Proteins in an outer tissue ring around hippocampal amyloid plaques of APPPS1-21 mice given control IgG (rows 1–219 of 439)

APPPS1-21 mice carry human amyloid precursor protein and presenilin-1 transgenes with familial Alzheimer's disease mutations, and they develop amyloid-beta plaques. Thioflavin-S-guided laser microdissection of hippocampal sections collected a second ring of tissue lying outside the first ring around each plaque. The mice had received a control IgG weekly for four months.

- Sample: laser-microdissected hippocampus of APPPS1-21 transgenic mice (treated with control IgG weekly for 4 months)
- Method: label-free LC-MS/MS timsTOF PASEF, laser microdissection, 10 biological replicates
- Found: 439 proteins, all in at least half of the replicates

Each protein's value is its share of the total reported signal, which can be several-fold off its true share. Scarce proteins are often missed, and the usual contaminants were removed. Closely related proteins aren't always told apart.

Tubulin beta-4B chain (Tubb4b): 8.2%; Actin, cytoplasmic 1 (Actb/Actg1): 7.3%; Tubulin alpha-1A chain (Tuba1a/Tuba3a): 4.9%; Sodium/potassium-transporting ATPase subunit alpha-3 (Atp1a3): 3.9%; Calcium/calmodulin-dependent protein kinase type II subunit alpha (Camk2a): 3.6%; Myelin proteolipid protein (Plp1): 3.6%; Myelin basic protein (Mbp): 3.5%; Dihydropyrimidinase-related protein 2 (Dpysl2): 3.3%; ATP synthase F(1) complex subunit alpha, mitochondrial (Atp5f1a): 2.7%; 14-3-3 protein zeta/delta (Ywhaz): 2.5%; ADP/ATP translocase 1 (Slc25a4): 2.1%; Tubulin alpha-4A chain (Tuba4a): 1.8%; Spectrin alpha chain, non-erythrocytic 1 (Sptan1): 1.7%.
Histone H2B type 1-P (Hist1h2bp/H2bc12/H2bc4/…): 1.7%; 2',3'-cyclic-nucleotide 3'-phosphodiesterase (Cnp): 1.5%; Histone H2A type 2-C (H2ac20/Hist2h2aa1/Hist1h2ap/…): 1.4%; Dynamin-1 (Dnm1): 1.2%; Vesicle-fusing ATPase (Nsf): 1.2%; Pyruvate kinase PKM (Pkm): 1.1%; Elongation factor 1-alpha 1 (Eef1a1): 1.1%; Histone H4 (H4c1): 1%; Alpha-internexin (Ina): 0.82%; Glial fibrillary acidic protein (Gfap): 0.79%; ATP synthase F(1) complex catalytic subunit beta, mitochondrial (Atp5f1b): 0.77%; Clathrin heavy chain 1 (Cltc): 0.67%; Synapsin-1 (Syn1): 0.67%.
Histone H3.3 (H3-3a/H3c2/H3c1/…): 0.65%; Guanine nucleotide-binding protein G(o) subunit alpha (Gnao1): 0.61%; Contactin-1 (Cntn1): 0.59%; Spectrin beta chain, non-erythrocytic 1 (Sptbn1): 0.57%; Sodium/potassium-transporting ATPase subunit beta-1 (Atp1b1): 0.54%; Excitatory amino acid transporter 2 (Slc1a2): 0.53%; Neurofilament medium polypeptide (Nefm): 0.52%; Brain acid soluble protein 1 (Basp1): 0.51%; Glyceraldehyde-3-phosphate dehydrogenase (Gapdh): 0.5%; Neurofilament light polypeptide (Nefl): 0.49%; Fructose-bisphosphate aldolase A (Aldoa): 0.46%; V-type proton ATPase subunit E 1 (Atp6v1e1): 0.46%; Aspartate aminotransferase, mitochondrial (Got2): 0.45%.
Ubiquitin-ribosomal protein eL40 fusion protein (Uba52/Rps27a/Ubb/…): 0.45%; Glutamine synthetase (Glul): 0.45%; Calmodulin-3 (Calm3/Calm2/Calm1): 0.44%; Peroxiredoxin-1 (Prdx1): 0.43%; L-lactate dehydrogenase A chain (Ldha): 0.43%; Cytochrome c oxidase subunit 4 isoform 1, mitochondrial (Cox4i1): 0.41%; Tubulin beta-4A chain (Tubb4a): 0.41%; Heat shock cognate 71 kDa protein (Hspa8): 0.41%; Cytochrome c oxidase subunit 2 (Mtco2): 0.4%; Non-selective voltage-gated ion channel VDAC2 (Vdac2): 0.39%; AP-2 complex subunit beta (Ap2b1): 0.38%; Cytochrome b-c1 complex subunit Rieske, mitochondrial (Uqcrfs1): 0.38%; Cofilin-1 (Cfl1): 0.36%.
Non-selective voltage-gated ion channel VDAC3 (Vdac3): 0.36%; Adenylyl cyclase-associated protein 1 (Cap1): 0.36%; Microtubule-associated protein 1A (Map1a): 0.35%; 14-3-3 protein eta (Ywhah): 0.34%; Nesprin-1 (Syne1): 0.34%; Amphiphysin (Amph): 0.33%; Tubulin beta-3 chain (Tubb3): 0.33%; Synaptophysin (Syp): 0.32%; ADP/ATP translocase 2 (Slc25a5): 0.32%; Cytochrome b-c1 complex subunit 1, mitochondrial (Uqcrc1): 0.31%; Gamma-enolase (Eno2): 0.3%; 14-3-3 protein gamma (Ywhag): 0.3%; Hexokinase-1 (Hk1): 0.3%.
Dihydrolipoyllysine-residue acetyltransferase component of pyruvate dehydrogenase complex, mitochondrial (Dlat): 0.29%; Clathrin coat assembly protein AP180 (Snap91): 0.28%; Protein phosphatase 3 catalytic subunit alpha (Ppp3ca/Ppp3cb): 0.28%; Dihydropyrimidinase-related protein 1 (Crmp1): 0.28%; Neural cell adhesion molecule 1 (Ncam1): 0.26%; Aspartate aminotransferase, cytoplasmic (Got1): 0.26%; ATP synthase F(0) complex subunit f, mitochondrial (Atp5mf): 0.26%; V-type proton ATPase catalytic subunit A (Atp6v1a): 0.26%; 10 kDa heat shock protein, mitochondrial (Hspe1): 0.26%; Heat shock protein HSP 90-beta (Hsp90ab1): 0.24%; Malate dehydrogenase, mitochondrial (Mdh2): 0.23%; Peroxiredoxin-5, mitochondrial (Prdx5): 0.23%; V-type proton ATPase subunit B, brain isoform (Atp6v1b2): 0.22%.
Neuromodulin (Gap43): 0.22%; Synaptotagmin-1 (Syt1): 0.22%; Calcium/calmodulin-dependent protein kinase type II subunit beta (Camk2b): 0.21%; Isocitrate dehydrogenase [NAD] subunit alpha, mitochondrial (Idh3a): 0.2%; Myelin-associated glycoprotein (Mag): 0.2%; Rab GDP dissociation inhibitor alpha (Gdi1): 0.2%; Citrate synthase, mitochondrial (Cs): 0.19%; Microtubule-associated protein 2 (Map2): 0.19%; Microtubule-associated protein 1B (Map1b): 0.19%; Acetyl-CoA acetyltransferase, mitochondrial (Acat1): 0.19%; Synapsin-2 (Syn2): 0.18%; Apolipoprotein E (Apoe): 0.18%; T-complex protein 1 subunit alpha (Tcp1): 0.17%.
Transcriptional activator protein Pur-alpha (Pura): 0.17%; Glycogen phosphorylase, brain form (Pygb): 0.17%; Cell adhesion molecule 2 (Cadm2): 0.16%; Neurochondrin (Ncdn): 0.16%; Neurocan core protein (Ncan): 0.16%; Cytoplasmic dynein 1 heavy chain 1 (Dync1h1): 0.16%; Alpha-centractin (Actr1a): 0.15%; Alpha-enolase (Eno1): 0.15%; Mitogen-activated protein kinase 1 (Mapk1): 0.15%, found in 8 of 10; Heterogeneous nuclear ribonucleoproteins A2/B1 (Hnrnpa2b1): 0.15%; Adenylyl cyclase-associated protein 2 (Cap2): 0.15%; Histone H2A type 2-B (H2ac21/H2ax): 0.15%; Guanine nucleotide-binding protein G(I)/G(S)/G(T) subunit beta-1 (Gnb1): 0.14%.
Elongation factor 2 (Eef2): 0.14%; Syntaxin-1B (Stx1b): 0.13%; Dynamin-1-like protein (Dnm1l): 0.13%; Annexin A5 (Anxa5): 0.13%; Syntaxin-binding protein 1 (Stxbp1): 0.13%; Aquaporin-4 (Aqp4): 0.13%; Heat shock 70 kDa protein 12A (Hspa12a): 0.13%; Histone H1.2 (H1-2/H1-3): 0.13%, found in 8 of 10; Peroxiredoxin-2 (Prdx2): 0.13%; Actin-related protein 3 (Actr3): 0.12%; Reticulon-4 (Rtn4): 0.12%; Cytochrome c oxidase subunit NDUFA4 (Ndufa4): 0.12%; NADH dehydrogenase [ubiquinone] 1 alpha subcomplex subunit 10, mitochondrial (Ndufa10): 0.12%.
Electrogenic aspartate/glutamate antiporter SLC25A12, mitochondrial (Slc25a12): 0.11%; Coactosin-like protein (Cotl1): 0.11%, found in 9 of 10; Alpha-synuclein (Snca): 0.11%; Tenascin-R (Tnr): 0.11%; Glutamate dehydrogenase 1, mitochondrial (Glud1): 0.11%; Glucose-6-phosphate isomerase (Gpi): 0.11%; Ketimine reductase mu-crystallin (Crym): 0.11%; Malate dehydrogenase, cytoplasmic (Mdh1): 0.11%; AP-2 complex subunit alpha-2 (Ap2a2): 0.11%; Peroxiredoxin-6 (Prdx6): 0.1%; Microtubule-associated protein 6 (Map6): 0.1%; NADH dehydrogenase [ubiquinone] 1 beta subcomplex subunit 10 (Ndufb10): 0.1%; Ubiquitin-like modifier-activating enzyme 1 (Uba1): 0.1%.
Succinate--CoA ligase [ADP-forming] subunit beta, mitochondrial (Sucla2): 0.1%; Copine-6 (Cpne6): 0.1%; L-lactate dehydrogenase B chain (Ldhb): 0.1%; Coronin-1A (Coro1a): 0.098%; Fumarate hydratase, mitochondrial (Fh): 0.098%; Endophilin-A1 (Sh3gl2): 0.097%; Synaptojanin-1 (Synj1): 0.095%; V-type proton ATPase subunit C 1 (Atp6v1c1): 0.095%; AP-2 complex subunit alpha-1 (Ap2a1): 0.094%; Sodium/potassium-transporting ATPase subunit alpha-1 (Atp1a1): 0.094%; Cathepsin D (Ctsd): 0.094%; Sodium/potassium-transporting ATPase subunit alpha-2 (Atp1a2): 0.093%; Protein NDRG2 (Ndrg2): 0.092%.
Sodium/calcium exchanger 2 (Slc8a2): 0.091%; Gamma-soluble NSF attachment protein (Napg): 0.089%; ATP synthase peripheral stalk subunit d, mitochondrial (Atp5pd): 0.089%; Endoplasmic reticulum chaperone BiP (Hspa5): 0.088%, found in 8 of 10; Vimentin (Vim): 0.087%; Ubiquitin carboxyl-terminal hydrolase isozyme L1 (Uchl1): 0.085%; Plasma membrane calcium-transporting ATPase 2 (Atp2b2): 0.085%; Ras-related protein Rab-1A (Rab1a/Rab1b): 0.082%; NADH dehydrogenase [ubiquinone] flavoprotein 1, mitochondrial (Ndufv1): 0.078%; Septin-8 (Septin8): 0.078%; Drebrin (Dbn1): 0.077%; CaM kinase-like vesicle-associated protein (Camkv): 0.077%; Synaptic vesicle glycoprotein 2A (Sv2a): 0.077%, found in 9 of 10.
Creatine kinase U-type, mitochondrial (Ckmt1): 0.077%; Clathrin light chain A (Clta): 0.077%; Guanine nucleotide-binding protein G(I)/G(S)/G(T) subunit beta-2 (Gnb2): 0.075%; Plasma membrane calcium-transporting ATPase 1 (Atp2b1/Atp2b4): 0.075%; Protein bassoon (Bsn): 0.075%; Nucleoside diphosphate kinase A (Nme1): 0.073%; NADH-ubiquinone oxidoreductase 75 kDa subunit, mitochondrial (Ndufs1): 0.072%; Guanine nucleotide-binding protein G(i) subunit alpha-2 (Gnai2/Gnai1/Gnai3): 0.071%; Excitatory amino acid transporter 1 (Slc1a3): 0.071%; Plectin (Plec): 0.071%; Serine/threonine-protein phosphatase 2A 65 kDa regulatory subunit A alpha isoform (Ppp2r1a): 0.071%; Tubulin beta-2A chain (Tubb2a): 0.071%; Transitional endoplasmic reticulum ATPase (Vcp): 0.071%.
Alpha-adducin (Add1): 0.07%; Elongation factor 1-alpha 2 (Eef1a2): 0.069%, found in 7 of 10; Synaptoporin (Synpr): 0.068%, found in 9 of 10; Leucine-rich glioma-inactivated protein 1 (Lgi1): 0.067%; V-type proton ATPase subunit H (Atp6v1h): 0.067%; Actin-related protein 2/3 complex subunit 2 (Arpc2): 0.065%; Fructose-bisphosphate aldolase C (Aldoc): 0.065%; Dual specificity mitogen-activated protein kinase kinase 1 (Map2k1/Map2k2): 0.064%; Disks large homolog 2 (Dlg2): 0.063%; Large ribosomal subunit protein uL10 (Rplp0): 0.062%; Non-selective voltage-gated ion channel VDAC1 (Vdac1): 0.062%, found in 9 of 10; Hyaluronan and proteoglycan link protein 1 (Hapln1): 0.062%; Calcium-dependent secretion activator 1 (Cadps): 0.061%.
Annexin A6 (Anxa6): 0.061%; Mitochondrial 2-oxoglutarate/malate carrier protein (Slc25a11): 0.061%; Endoplasmin (Hsp90b1): 0.061%; NADH dehydrogenase [ubiquinone] 1 beta subcomplex subunit 3 (Ndufb3): 0.06%; V-type proton ATPase subunit G 2 (Atp6v1g2): 0.059%; Calreticulin (Calr): 0.059%; ATP synthase F(1) complex subunit gamma, mitochondrial (Atp5f1c): 0.059%; Actin-binding protein WASF1 (Wasf1): 0.057%; Dihydrolipoyl dehydrogenase, mitochondrial (Dld): 0.057%; Clusterin (Clu): 0.057%; Cytochrome c oxidase subunit 5A, mitochondrial (Cox5a): 0.056%, found in 8 of 10; Ubiquitin carboxyl-terminal hydrolase 5 (Usp5): 0.056%; Myosin light polypeptide 6 (Myl6): 0.056%, found in 9 of 10.
Band 4.1-like protein 1 (Epb41l1): 0.056%; AP-2 complex subunit mu (Ap2m1): 0.055%; Beta-adducin (Add2): 0.054%; Protein kinase C gamma type (Prkcg): 0.054%; Solute carrier family 12 member 5 (Slc12a5): 0.054%; Peptidyl-prolyl cis-trans isomerase A (Ppia): 0.054%; NADH dehydrogenase [ubiquinone] flavoprotein 2, mitochondrial (Ndufv2): 0.052%; Rabphilin-3A (Rph3a): 0.052%; Vesicle-associated membrane protein 2 (Vamp2): 0.051%; Phosphoserine aminotransferase (Psat1): 0.051%; Voltage-dependent calcium channel gamma-8 subunit (Cacng8): 0.051%; Neurofascin (Nfasc): 0.05%; NAD-dependent protein deacetylase sirtuin-2 (Sirt2): 0.05%, found in 9 of 10.
Brevican core protein (Bcan): 0.05%; Superoxide dismutase [Cu-Zn] (Sod1): 0.048%; Sarcoplasmic/endoplasmic reticulum calcium ATPase 2 (Atp2a2): 0.048%; Actin-related protein 2/3 complex subunit 1A (Arpc1a): 0.048%; Glutathione S-transferase Mu 1 (Gstm1/Gstm7/Gstm2): 0.048%, found in 9 of 10; Ankyrin-2 (Ank2): 0.048%; Glycerol-3-phosphate dehydrogenase, mitochondrial (Gpd2): 0.046%; Phosphoglycerate kinase 1 (Pgk1): 0.045%; ATP synthase peripheral stalk subunit OSCP, mitochondrial (Atp5po): 0.045%; Pyruvate dehydrogenase E1 component subunit alpha, somatic form, mitochondrial (Pdha1): 0.045%; Cytochrome c1, heme protein, mitochondrial (Cyc1): 0.045%.

This tissue looks like ordinary hippocampal neuropil. Neuronal cytoskeletal and synaptic proteins lead the ranking, together with mitochondrial ATP synthase and myelin proteins. The astrocytic glutamate transporter EAAT2 (Slc1a2) and glutamine synthetase reflect astrocytes, which recycle glutamate.